**Extracellular vesicles versus whole cells of human trophectoderm stem cells: protein differences (1 to 342 of 1371)**

Extracellular vesicles released by human trophectoderm stem cells were compared with lysates of the cells themselves. The cells model the blastocyst layer that attaches to the uterine lining, and their vesicles are thought to help prepare the endometrium for implantation. The comparison shows which cell proteins are packaged into or excluded from the vesicles.

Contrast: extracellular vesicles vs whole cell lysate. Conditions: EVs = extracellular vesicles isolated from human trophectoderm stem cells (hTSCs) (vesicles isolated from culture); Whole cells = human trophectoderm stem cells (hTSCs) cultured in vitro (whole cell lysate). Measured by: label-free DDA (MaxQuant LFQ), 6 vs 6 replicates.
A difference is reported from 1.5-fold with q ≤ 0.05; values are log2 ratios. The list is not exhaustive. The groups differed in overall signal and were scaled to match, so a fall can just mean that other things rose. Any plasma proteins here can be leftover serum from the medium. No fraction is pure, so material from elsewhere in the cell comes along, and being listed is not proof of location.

Of 2232 proteins compared, 792 were higher and 579 lower in “EVs” than in “Whole cells”.

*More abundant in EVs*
gene	log2 fold change	replicates agreeing	q
EDIL3	+10.6	6/6	2e-09
MFGE8	+8.8	6/6	2e-09
FARP1	+8.4	6/6	2e-09
MYO10	+7.6	6/6	1e-10
PLXNA1	+7.4	6/6	3e-09
LYN	+7.4	6/6	3e-10
CDCP1	+7.4	6/6	1e-10
EVA1B	+7.4	6/6	2e-12
NCAM2	+7.1	6/6	4e-10
EPB41L5	+7.0	6/6	2e-07
F3	+6.7	6/6	2e-06
FAP	+6.6	6/6	1e-08
RAP2B	+6.5	6/6	4e-09
TXNIP	+6.3	6/6	6e-10
GNA13	+6.3	6/6	4e-10
ITGA3	+6.1	6/6	1e-10
ANPEP	+6.1	6/6	2e-14
ZDHHC5	+6.1	6/6	1e-08
RASA3	+6.0	6/6	6e-09
MME	+5.9	6/6	1e-07
ERBIN	+5.7	6/6	1e-08
PTPRK	+5.6	6/6	5e-06
ATP2B1	+5.5	6/6	2e-12
LLGL1	+5.5	6/6	5e-10
RHBDF1	+5.5	6/6	4e-06
RFTN1	+5.5	6/6	1e-11
ITGA1	+5.4	6/6	5e-14
ABCC1	+5.4	6/6	1e-10
STOM	+5.3	6/6	6e-15
TRPA1	+5.3	6/6	5e-11
PTK7	+5.2	6/6	2e-08
ENG	+5.2	6/6	2e-08
STXBP3	+5.2	6/6	9e-14
JAK1	+5.2	6/6	2e-06
PDGFRA	+5.1	6/6	1e-09
ITGA6	+5.1	6/6	3e-10
NRP1	+5.0	6/6	4e-13
ALCAM	+4.9	6/6	4e-09
SH3BP4	+4.9	6/6	3e-12
DPP4	+4.9	6/6	2e-13
ITGB5	+4.9	6/6	6e-12
RALB	+4.9	6/6	9e-12
L1CAM	+4.8	6/6	5e-12
TMEM200A	+4.8	6/6	3e-08
JUP	+4.8	6/6	4e-12
PLXNB2	+4.8	6/6	3e-13
MMP14	+4.7	6/6	7e-12
MPZL1	+4.7	6/6	3e-07
SLC12A2	+4.6	6/6	4e-09
DLG1	+4.6	6/6	5e-08
CACNA2D1	+4.6	6/6	3e-14
NF2	+4.6	6/6	2e-08
GNAS	+4.6	6/6	2e-13
CSNK1G3	+4.6	6/6	1e-09
MCAM	+4.5	6/6	1e-10
NT5E	+4.5	6/6	6e-15
SLC4A7	+4.5	6/6	3e-09
SERPINE2	+4.5	6/6	1e-06
EPHB2	+4.5	6/6	3e-11
SCRIB	+4.5	6/6	1e-08
NRAS	+4.5	6/6	4e-11
COL12A1	+4.5	6/6	1e-13
FRMD6	+4.5	6/6	5e-09
RRAS	+4.4	6/6	3e-13
CD81	+4.4	6/6	2e-12
FMNL2	+4.4	6/6	4e-12
COL6A1	+4.4	6/6	3e-10
GNAI2	+4.4	6/6	6e-15
DIP2B	+4.4	6/6	8e-09
TPBG	+4.4	6/6	3e-12
STEAP3	+4.4	6/6	8e-09
CD276	+4.4	6/6	4e-10
ITGA2	+4.4	6/6	3e-15
ATP2B4	+4.3	6/6	2e-13
CD9	+4.3	6/6	1e-08
ADGRE5	+4.3	6/6	1e-09
ITGA11	+4.3	6/6	3e-12
CNP	+4.3	6/6	6e-11
PANX1	+4.3	6/6	8e-09
RP2	+4.3	6/6	3e-09
PLAT	+4.3	6/6	4e-06
GNB1	+4.3	6/6	1e-08
RAB23	+4.3	6/6	3e-10
ITGA5	+4.2	6/6	3e-12
VCAM1	+4.2	6/6	9e-10
NOTCH2	+4.2	6/6	2e-09
ITGAV	+4.2	6/6	5e-13
VANGL1	+4.2	6/6	3e-07
COL6A2	+4.2	6/6	2e-11
SLC3A2	+4.2	6/6	1e-14
SNAP23	+4.1	6/6	1e-10
PCDH7	+4.1	6/6	7e-06
CTNND1	+4.1	6/6	4e-13
EPB41L2	+4.1	6/6	1e-12
THBS1	+4.1	6/6	9e-12
HEG1	+4.1	6/6	7e-06
SLC9A1	+4.1	6/6	2e-05
CDH13	+4.1	6/6	7e-08
SLC1A5	+4.0	6/6	2e-13
TMBIM1	+4.0	6/6	8e-08
ABCG2	+4.0	6/6	2e-12
GNA11	+4.0	6/6	2e-13
EPHA2	+4.0	6/6	2e-13
AFDN	+4.0	6/6	2e-09
PXDN	+3.9	6/6	9e-09
HSPG2	+3.9	6/6	1e-08
SLC2A3	+3.9	6/6	1e-09
ICAM1	+3.9	6/6	3e-09
ATP1B3	+3.9	6/6	2e-12
MYO1C	+3.9	6/6	6e-14
CDC42	+3.9	6/6	1e-09
SLC2A1	+3.9	6/6	1e-13
BSG	+3.9	6/6	9e-14
PPFIBP1	+3.8	6/6	8e-11

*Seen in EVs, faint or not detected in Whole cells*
gene	replicates detected
THY1	6/6
SLC44A2	6/6
IGSF8	6/6
FAT1	6/6
ITGA4	6/6
LIN7C	6/6
YES1	6/6
CDH11	6/6
SLC39A14	6/6
CD82	6/6
FAM171A1	6/6
TYK2	6/6
TSPAN9	5/6
PLCD3	6/6
GLIPR2	6/6
DNASE1L1	6/6
PLCD1	6/6
SLC39A6	6/6
RRAS2	6/6
EFR3A	6/6
PTPRF	6/6
PTPRA	6/6
PTPRJ	6/6
NEO1	6/6
FAM234A	6/6
ENPP1	6/6
RAP1A	5/6
CAPN5	6/6
SLC39A10	6/6
KRIT1	6/6
TMEM51	6/6
GNG12	6/6
RECK	6/6
SLC7A11	5/6
EPHB4	6/6
INPP5A	6/6
GNB4	6/6
CDC42SE2	6/6
SLC7A1	5/6
NOTCH1	6/6
PSD3	6/6
CCM2	6/6
TTC7B	5/6
SRC	6/6
GPR176	6/6
BTN2A1	6/6
HRH1	6/6
SLC29A1	6/6
RELL1	6/6
SLC20A1	6/6
DAG1	5/6
CCNY	6/6
ARPC1B	5/6
RIT1	6/6
TAOK1	6/6
TSPAN15	5/6
PHLDA1	5/6
EFNB1	6/6
CHRM2	6/6
COL4A1	5/6
DCUN1D3	6/6
CCDC80	6/6
PLCB4	6/6
BTN3A3	6/6
TSPAN14	6/6
RASA2	6/6
MRGPRF	5/6
ABCA1	6/6
ADCY9	6/6
PTPN13	6/6
SLC1A4	6/6
LRRC57	6/6
GNA12	6/6
SLC5A6	6/6
ATP11C	6/6
CMTM6	5/6
DIP2A	6/6
PIP5K1C	6/6
ACVR1	6/6
SLC7A6	5/6
SLIT2	6/6
TOM1L1	6/6
SYTL4	6/6
IL1RAP	6/6
BST1	6/6
GRK5	6/6
ZDHHC20	6/6
CSPG4	6/6
MGRN1	6/6
CRISPLD2	5/6
GPRC5B	6/6
TENM3	6/6
ATP7A	6/6
ARRDC1	6/6
PLD1	6/6
MINDY2	5/6
ELFN2	5/6
ADGRA2	6/6
EPB41	6/6
ATRN	6/6
THBS2	6/6
CD200	5/6
GRK6	6/6
KCNMA1	6/6
UBTD1	5/6
FLT1	5/6
RGS19	5/6
FST	5/6
PTPRG	6/6
DOCK9	6/6
PHLDA3	6/6
FYN	6/6
SIRPA	6/6
PCDHGB7	6/6

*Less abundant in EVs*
gene	log2 fold change	replicates agreeing	q
LMNA	-7.7	6/6	7e-10
NES	-7.2	2/2	7e-11
XRCC5	-6.4	5/5	2e-09
DHX9	-6.2	3/3	1e-11
XRCC6	-6.2	5/5	2e-08
HNRNPM	-5.8	3/3	3e-08
HNRNPC	-5.5	2/2	1e-09
ILF2	-5.3	5/5	1e-11
PRKDC	-5.3	4/4	2e-05
ILF3	-5.3	2/2	2e-08
ALDH18A1	-5.3	4/4	4e-08
SF3B3	-5.2	6/6	9e-11
KRT18	-4.7	6/6	1e-11
HNRNPH1	-4.7	6/6	1e-09
FUS	-4.5	2/2	4e-09
MAP4	-4.3	5/5	4e-10
CEP170	-4.3	3/3	4e-10
HNRNPR	-4.2	3/3	1e-08
KRT19	-4.2	6/6	4e-10
UBAP2L	-4.2	6/6	2e-09
VIM	-4.1	6/6	4e-13
CNN3	-4.1	6/6	1e-11
EFTUD2	-4.1	4/4	2e-08
DDX39B	-4.0	2/2	4e-09
KRT8	-3.9	6/6	5e-14
NPM1	-3.9	6/6	2e-09
MAN2A1	-3.8	3/3	5e-08
RRBP1	-3.8	6/6	1e-07
HMGB1	-3.8	3/3	1e-08
IMMT	-3.7	5/5	3e-07
HNRNPA2B1	-3.6	6/6	8e-08
PUF60	-3.4	4/4	7e-07
PTBP1	-3.4	6/6	1e-13
HNRNPD	-3.3	6/6	1e-08
HNRNPK	-3.2	6/6	9e-14
MTHFD1L	-3.2	2/2	1e-06
LRRC59	-3.2	6/6	2e-10
HNRNPU	-3.2	4/4	6e-07
H3C15/H3-4/H3-3A/…	-3.1	2/2	0.0008
GNS	-3.0	3/3	1e-08
SNRPD3	-3.0	4/4	5e-09
SCP2	-3.0	4/4	1e-05
LETM1	-2.9	2/2	2e-06
NUCB1	-2.9	6/6	1e-09
LMO7	-2.9	6/6	3e-08
SNRPD2	-2.8	2/2	2e-06
HADHB	-2.8	6/6	1e-08
FAU	-2.8	4/4	1e-08
ACAA2	-2.7	6/6	7e-08
GLS	-2.7	5/5	4e-09
MYH10	-2.7	6/6	7e-08
NNT	-2.6	4/4	1e-05
AGPS	-2.6	3/3	4e-06
CDV3	-2.6	6/6	3e-08
HSD17B4	-2.6	6/6	1e-07
YBX3	-2.6	5/5	3e-09
HNRNPA3	-2.5	2/2	1e-05
NCL	-2.5	6/6	3e-05
NDUFS1	-2.5	6/6	7e-06
USO1	-2.5	6/6	9e-07
EDF1	-2.5	2/2	0.0001
AHNAK2	-2.5	5/5	2e-07
EML4	-2.4	2/2	2e-06
SEC63	-2.4	3/3	4e-05
LONP1	-2.4	6/6	7e-07
SRPRA	-2.4	5/5	5e-06
PDHB	-2.4	4/4	2e-05
SUCLG2	-2.4	6/6	7e-07
PLEC	-2.4	6/6	2e-12
PRPF8	-2.4	3/3	3e-05
ACAT1	-2.4	6/6	5e-09
PCK2	-2.3	2/2	2e-05
SFXN1	-2.3	3/3	8e-06
TXLNA	-2.3	6/6	2e-08
CTSD	-2.3	6/6	6e-09
EIF3G	-2.3	6/6	9e-08
ATP5PO	-2.3	6/6	5e-09
H2AC14/H2AC12/H2AJ/…	-2.3	6/6	2e-06
LACTB	-2.3	2/2	8e-05
LRPPRC	-2.3	6/6	4e-08
CALD1	-2.3	6/6	8e-10
OPA1	-2.3	2/2	0.0002
BUB3	-2.2	3/3	5e-07
SERBP1	-2.2	4/4	1e-08
EEF1D	-2.2	6/6	5e-11
OGDH	-2.2	6/6	2e-07
NDUFS2	-2.2	2/2	0.0002
IARS2	-2.2	5/5	2e-08
ACOT9	-2.2	4/4	3e-07
RPS19	-2.2	6/6	4e-09
GPD2	-2.2	2/2	0.0002
GALNT2	-2.1	5/5	2e-05
NCLN	-2.1	6/6	1e-08
PDLIM7	-2.1	6/6	3e-09
LIMA1	-2.1	6/6	1e-06
ETFB	-2.1	6/6	6e-06
STOML2	-2.1	6/6	7e-06
ACAA1	-2.1	4/4	1e-06
EIF4H	-2.1	6/6	2e-06
PRR14L	-2.1	3/3	6e-07
VAPA	-2.1	6/6	5e-09
TPM1	-2.1	6/6	4e-08
NDUFV2	-2.1	3/3	1e-06
IDH3B	-2.1	2/2	3e-05
YBX1	-2.1	6/6	2e-08
EEA1	-2.0	6/6	2e-07
NUP93	-2.0	6/6	2e-06
HNRNPAB	-2.0	3/3	2e-05
TPM4	-2.0	6/6	0.001
EDC4	-2.0	5/5	0.0003
ACO2	-2.0	6/6	2e-07
CPT2	-2.0	4/4	2e-07
SEC24A	-2.0	6/6	3e-06
DLAT	-2.0	6/6	5e-06

Enriched in vesicles are the phosphatidylserine-binding proteins lactadherin and EDIL3, along with tetraspanins CD82 and TSPAN9, IGSF8, several integrins and Src-family kinases LYN and YES1, a typical small-vesicle profile. Depleted are nuclear proteins such as lamin A/C, the Ku proteins XRCC5 and XRCC6, hnRNPs and splicing factors, together with keratins and vimentin.